Title: Uncharacterized protein (CHLRE_06g278098v5), Chlamydomonas reinhardtii

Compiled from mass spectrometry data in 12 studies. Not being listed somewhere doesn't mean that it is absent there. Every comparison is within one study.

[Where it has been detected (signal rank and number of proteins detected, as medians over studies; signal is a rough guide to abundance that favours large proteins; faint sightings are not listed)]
cultured cells [#1000 of 3000 (11 studies, middle half 760 to 1700)]

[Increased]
very low CO2 (24 h) vs high CO2, in wild type — Chlamydomonas reinhardtii CC-4349 cells grown photoautotrophically — 36x (n=6)
very low CO2 (24 h) vs high CO2, in CP12 deletion mutant — Chlamydomonas reinhardtii CC-4349 cells grown photoautotrophically — 17x (n=6)